ZMO1827 – Nitrogenase iron-molybdenum cofactor biosynthesis protein NifN in Zymomonas mobilis

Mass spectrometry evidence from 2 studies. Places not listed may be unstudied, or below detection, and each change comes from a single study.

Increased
- ammonium-limited shift to N2 fixation (2 h) vs ammonium-replete control at 2 h — anaerobic minimal-medium cultures of Zymomonas mobilis ZM4 grown on glucose — 5.9× (n=2)
- 6 h vs first sample during ammonium-limited shift to N2 fixation — anaerobic minimal-medium cultures of Zymomonas mobilis ZM4 grown on glucose — 7.1× (n=3)

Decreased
- oxygen exposure for 30 min vs anaerobic time zero — Zymomonas mobilis ZM4 cultures in minimal glucose medium — 2.8× (n=3)
- oxygen exposure for 60 min vs anaerobic time zero — Zymomonas mobilis ZM4 cultures in minimal glucose medium — 7.3× (n=3)
- oxygen exposure for 120 min vs anaerobic time zero — Zymomonas mobilis ZM4 cultures in minimal glucose medium — 26× (n=3)
- 15 mM NH4Cl added for 60 min vs N2-fixing control without ammonium — anaerobic minimal-medium cultures of Zymomonas mobilis ZM4 grown on glucose — 1.5× (n=2)
- 15 mM NH4Cl added for 120 min vs N2-fixing control without ammonium — anaerobic minimal-medium cultures of Zymomonas mobilis ZM4 grown on glucose — 2.3× (n=2)